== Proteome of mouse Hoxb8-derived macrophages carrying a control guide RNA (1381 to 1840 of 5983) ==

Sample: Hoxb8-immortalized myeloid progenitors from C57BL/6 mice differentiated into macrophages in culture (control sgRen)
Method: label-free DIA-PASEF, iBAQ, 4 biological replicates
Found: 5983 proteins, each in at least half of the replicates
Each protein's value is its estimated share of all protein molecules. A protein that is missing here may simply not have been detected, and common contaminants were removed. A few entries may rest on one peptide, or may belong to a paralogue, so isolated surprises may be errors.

Ccdc124  100 ppm
Ppm1g  100 ppm
Vps36  100 ppm
Pcbd2  100 ppm
Pccb  100 ppm
Slc25a13  100 ppm
Rsl1d1  100 ppm
Map4  100 ppm
Aldh16a1  100 ppm
Sae1  100 ppm
Ociad1  100 ppm
Cnpy4  100 ppm
Snx27  100 ppm
Akr1b8  100 ppm
Txnrd1  100 ppm
Rpe  100 ppm
Dpm1  100 ppm
Lactb  100 ppm
Gmpr2  100 ppm
Psmd5  100 ppm
Ddx39a  100 ppm
Itga5  100 ppm
Plin2  100 ppm
Mmgt1  100 ppm
Chmp1a  100 ppm
Atl3  100 ppm
Pcca  100 ppm
Ifit2  100 ppm
Prune1  100 ppm
Rab4b  100 ppm
Mindy1  100 ppm
Mrpl53  100 ppm
Timm50  100 ppm
Cyb5r1  100 ppm
Tceal7  100 ppm, seen in 3 of 4
Grhpr  100 ppm
Sec63  100 ppm
Dpep2  100 ppm
Arl2  100 ppm
Mcm2  100 ppm
Aco1  100 ppm
Mcm3  100 ppm
Tpm1  100 ppm
Memo1  100 ppm
Trpv2  100 ppm
Dync1i2  100 ppm
Hnrnpul1  100 ppm
Marcksl1  99 ppm
Gaa  99 ppm
Pla2g4a  99 ppm
Dok3  99 ppm
Arfip1  99 ppm
Ccdc22  99 ppm
Gnai3  99 ppm
Mavs  99 ppm
Ddi2  98 ppm
Emc8  98 ppm
Srp72  98 ppm
Ppp1r2  98 ppm
Ap3m1  98 ppm
Tspo  98 ppm
Nop58  98 ppm
Ppp2r2a  98 ppm
Stat3  98 ppm
Eif2ak2  97 ppm
Mcu  97 ppm
Dock8  97 ppm
Gpsm3  97 ppm
Rassf2  97 ppm
Cops5  97 ppm
Cd48  97 ppm
Pdcl3  96 ppm
Adsl  96 ppm
Fyb1  96 ppm
Hsd17b13  96 ppm
Apoo  96 ppm
Tmt1a  96 ppm
Cdk5  96 ppm
Clpx  95 ppm
Apool  95 ppm
Gmps  95 ppm
Esyt2  95 ppm
Snrnp200  95 ppm
Dnm1l  95 ppm
Chmp3  95 ppm
Tm9sf4  95 ppm
Nhlrc3  95 ppm
Csf1r  95 ppm
Cdk2  95 ppm
Atxn10  95 ppm
Nomo1  95 ppm
Mtap  94 ppm
Ccl6  94 ppm
Atp6v0d2  94 ppm
Gnpnat1  94 ppm
Commd6  94 ppm
Pin1  94 ppm
Pstpip2  94 ppm
Triap1  94 ppm
Eif3j1  94 ppm
Lilrb4a  94 ppm
Ubl3  94 ppm
Mdp1  94 ppm
Pigs  94 ppm
Sh3kbp1  94 ppm
Galk2  94 ppm
Snf8  93 ppm
Pym1  93 ppm
Slc16a3  93 ppm
Faf2  93 ppm
Uqcrq  93 ppm
Atp2b1  93 ppm
Rexo2  93 ppm
Abcf2  93 ppm
Srsf4  93 ppm
Ppa2  93 ppm
Mcm4  93 ppm
Ap1s2  92 ppm
Pmpcb  92 ppm
Ctsl  92 ppm
Puf60  92 ppm
Man2b2  92 ppm
Sts  92 ppm
Sf3b6  91 ppm
Emc3  91 ppm
Ist1  91 ppm
Rap1gds1  91 ppm
Colec12  91 ppm
Psmd10  91 ppm
Ddt  91 ppm
Nit2  91 ppm
Uba5  91 ppm
Mtx2  91 ppm
Far1  91 ppm
Mcee  91 ppm
Smpdl3a  91 ppm
Csde1  91 ppm
Lpcat2  91 ppm
Gosr2  90 ppm
Clpp  90 ppm
Tsnax  90 ppm
Dhx58  90 ppm
Rufy1  90 ppm
Nup93  90 ppm
Luc7l2  90 ppm
Metap1  90 ppm
Mmp12  90 ppm
Bet1  90 ppm
Rheb  89 ppm
Fam107b  89 ppm
Brox  89 ppm
Dera  89 ppm
Transmembrane protein C16orf54 homolog (Q8C708)  89 ppm
Gmip  89 ppm
Pitpnb  89 ppm
Rragc  89 ppm
Ppp2r5c  89 ppm
Sf1  88 ppm
Ctnnbl1  88 ppm
Upf1  88 ppm
Stim1  88 ppm
Pgm2  88 ppm
Nup62  88 ppm
Btk  88 ppm
Sh3glb2  88 ppm
Eml2  88 ppm
Znf706  88 ppm
Fundc2  88 ppm
Stx4  88 ppm
Vps28  88 ppm
Necap2  87 ppm
Ifi30  87 ppm
Fuca1  87 ppm
Adi1  87 ppm
Nipsnap2  87 ppm
Ldah  87 ppm
Ndufc2  87 ppm
Prkra  87 ppm
Snx4  87 ppm
Prpf31  87 ppm
Kpna3  87 ppm
Snrpb2  87 ppm
Arih1  86 ppm
Nnt  86 ppm
Emc7  86 ppm
Ssu72  86 ppm
Eif2a  86 ppm
Purb  86 ppm
Samm50  86 ppm
Mrc1  86 ppm
Mycbp  86 ppm
Mndal  86 ppm
Sptlc1  85 ppm
Fam177a1  85 ppm
Fcgr1  85 ppm
Tial1  85 ppm
Commd2  85 ppm
Ppp6c  85 ppm
Plaa  85 ppm
Ppp1cb  85 ppm
Galnt2  85 ppm
Tomm5  85 ppm
Iars2  85 ppm
Serf2  84 ppm
Sun2  84 ppm
Mrps28  84 ppm
Vta1  84 ppm
Ptpn1  84 ppm
Decr1  84 ppm
Mrpl50  84 ppm
Lsm2  84 ppm
Ripk1  84 ppm
Ccr1  84 ppm
Rida  83 ppm
Ppih  83 ppm
Ube2h  83 ppm
Clptm1  83 ppm
Acsl5  83 ppm
Ddx19b  83 ppm
Vps35l  83 ppm
Lsm3  83 ppm
Rnps1  83 ppm
Hs1bp3  83 ppm
Smc1a  83 ppm
Gspt1  83 ppm
Scfd1  83 ppm
FAM120A  83 ppm
Slc6a6  83 ppm
Srsf6  83 ppm
Gripap1  82 ppm
Sra1  82 ppm
Ly6c2  82 ppm
Bcap29  82 ppm
Rras  82 ppm
Btf3l4  82 ppm
Derl1  82 ppm
Akr7a2  82 ppm
Scly  82 ppm
Cops3  82 ppm
Themis2  82 ppm
Cd47  82 ppm
Mroh1  82 ppm
Ntpcr  81 ppm
Ecpas  81 ppm
Tor4a  81 ppm
Rassf4  81 ppm
Snrnp40  81 ppm
Mtfr1l  81 ppm
Crk  81 ppm
Commd1  81 ppm
Evi2b  81 ppm
Stat2  81 ppm
Ppp4c  81 ppm
Nek7  80 ppm
Sting1  80 ppm
mt-Nd3  80 ppm
Cars1  80 ppm
Pitrm1  80 ppm
Acad9  80 ppm
Smu1  80 ppm
Tnfaip8  80 ppm
Nudt2  80 ppm
Rab3d  80 ppm
Jpt1  80 ppm
Ptpra  79 ppm
Cd63  79 ppm
Nup58  79 ppm
Vps13c  79 ppm
Ppp6r1  79 ppm
Pygm  79 ppm
Ptrhd1  79 ppm
Fkbp15  79 ppm
Sf3a1  79 ppm
Wdr77  79 ppm
Armc1  79 ppm
Gclm  79 ppm
Stat6  79 ppm
Ppp2r5a  78 ppm
Vkorc1  78 ppm
Ipo7  78 ppm
Ifi211  78 ppm
Ndufa1  78 ppm
Mecr  78 ppm
Camk2g  78 ppm
Lsm7  78 ppm
UPF0235 protein C15orf40 homolog (Q9CRC3)  78 ppm
Dcun1d1  78 ppm
Emc2  78 ppm
Myo5a  78 ppm
Ly86  77 ppm
Cdc42se1  77 ppm
Pkn1  77 ppm
Etfdh  77 ppm
Plod3  77 ppm
Fam98b  77 ppm
Fkbp8  77 ppm
Pfas  77 ppm
C5ar1  77 ppm
Ap1s1  77 ppm
Ubap2l  77 ppm
Lactb2  77 ppm
Smarcc2  77 ppm
Rgs10  76 ppm
Erlin2  76 ppm
Uprt  76 ppm
Cdc42se2  76 ppm
Rpa2  76 ppm
Actr10  76 ppm
Dync1li2  76 ppm
Vps26b  76 ppm
Golph3  76 ppm
Gpd1l  76 ppm
Mrpl23  76 ppm
Tbc1d15  76 ppm
Usp9x  76 ppm
Srsf10  75 ppm
Ovca2  75 ppm
Ptpmt1  75 ppm
Sptlc2  75 ppm
Ptpn11  75 ppm
Ilf3  75 ppm
Snx17  75 ppm
RtcA  75 ppm
Ndufb11  75 ppm
Nadk  75 ppm
Ogt  74 ppm
Bola1  74 ppm
Ssr3  74 ppm
Card9  74 ppm
Pstpip1  74 ppm
Ufsp2  74 ppm
Drg2  74 ppm
Abr  74 ppm
Commd8  74 ppm
Rrm1  73 ppm
Dtx3l  73 ppm
Prpsap1  73 ppm
Ech1  73 ppm
Sp110  73 ppm
Usp15  73 ppm
Crlf3  73 ppm
Gtf2f2  73 ppm
Tradd  73 ppm
Ifi35  73 ppm
Drg1  73 ppm
Cyp4f3  73 ppm
Sec23ip  73 ppm
Mri1  73 ppm
Gk  73 ppm
Wdfy2  73 ppm
Dcxr  73 ppm
Arrb2  73 ppm
Mrpl13  72 ppm
Mical1  72 ppm
Kctd12b  72 ppm
Wdr26  72 ppm
Chmp5  72 ppm
Pdcd4  72 ppm
Dnajc8  72 ppm
Commd4  72 ppm
Htra2  72 ppm
Prkag1  72 ppm
Plekha2  72 ppm
Pnpt1  71 ppm
Atxn3  71 ppm
Edc4  71 ppm
Slc25a20  71 ppm
Mthfd2  71 ppm
Hint2  71 ppm
Lcp2  71 ppm
Pofut1  71 ppm
Acat2  70 ppm
Trim25  70 ppm
Vamp7  70 ppm
Chd4  70 ppm
Ppm1a  70 ppm
Vps37c  70 ppm
Inppl1  70 ppm
Slc2a1  70 ppm
Arfgap2  70 ppm
Cdk18  70 ppm
Ppp5c  70 ppm
5031439G07Rik  70 ppm
Ddx46  70 ppm
Paox  70 ppm
Tpr  70 ppm
Agk  70 ppm
Aldh1b1  70 ppm
Ift22  70 ppm
Tmed4  69 ppm
Ctsh  69 ppm
Casp7  69 ppm
Pip4k2c  69 ppm
Cpt1a  69 ppm
Ptgr3  69 ppm
Creld2  69 ppm
Vac14  69 ppm
Cryl1  69 ppm
Cmtm6  69 ppm
Commd7  69 ppm
Lmf2  69 ppm
Arhgap4  69 ppm
Sec24d  69 ppm
Suclg2  69 ppm
Bpnt1  69 ppm
Dok1  68 ppm
Umps  68 ppm
Tmx4  68 ppm
Hdhd2  68 ppm
Srrt  68 ppm
P4ha1  68 ppm
Tmem256  68 ppm
Aifm2  68 ppm
Purg  68 ppm
Hccs  68 ppm
Tor1b  68 ppm
Top1  67 ppm
Cbx5  67 ppm
Vps33a  67 ppm
Stmn2  67 ppm
Nenf  67 ppm
Slc25a10  67 ppm
B4galnt1  67 ppm
Pdk1  67 ppm
Bloc1s6  67 ppm
Thrap3  67 ppm
Cox20  67 ppm
Cops8  67 ppm
Atg5  67 ppm
Tpp1  67 ppm
Hnrnpr  67 ppm
Cdk1  67 ppm
Parp1  66 ppm
Snapin  66 ppm
Ythdf2  66 ppm
Nmes1  66 ppm
Cd300a  66 ppm
Commd10  66 ppm
Tifa  66 ppm
Man2a1  66 ppm
Sec24b  66 ppm
Trim21  66 ppm
Dcaf8  66 ppm
Gid8  66 ppm
Atxn2l  66 ppm
Map2k4  66 ppm
Thop1  66 ppm
Aaas  66 ppm
Phpt1  66 ppm
Mrpl39  66 ppm
Chmp1b1  65 ppm
Pex14  65 ppm
Sdf4  65 ppm
Trnt1  65 ppm
Iscu  65 ppm
Wdr91  65 ppm
Ubash3b  65 ppm
Strn  65 ppm
Rbms1  65 ppm
Cbx1  65 ppm